Cell number regulator 8 (ZEAMMB73_Zm00001d039777) in Zea mays

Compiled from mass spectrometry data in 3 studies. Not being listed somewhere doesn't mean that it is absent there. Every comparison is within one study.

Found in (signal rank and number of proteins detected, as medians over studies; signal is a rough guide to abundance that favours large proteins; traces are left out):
  leaf (Zea mays with Bipolaris maydis); #81 of 680 (1 study)
  root (Zea mays with Herbaspirillum seropedicae); #570 of 1000 (1 study)
  leaf; #760 of 1700 (1 study)